**FHIT, Isoform of A0A9L0STL1, Bis(5'-adenosyl)-triphosphatase, Equus caballus**

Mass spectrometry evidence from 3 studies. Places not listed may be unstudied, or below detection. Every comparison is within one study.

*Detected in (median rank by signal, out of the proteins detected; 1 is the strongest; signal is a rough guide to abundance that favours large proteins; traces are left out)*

left atrium | #1600 of 2800 (2 studies, 1500 to 1700)
right atrium | #2200 of 3900 (2 studies, 1400 to 3100)
left ventricle | #2200 of 3600 (2 studies, 1300 to 3100)
right ventricle | #3100 of 4600 (1 study)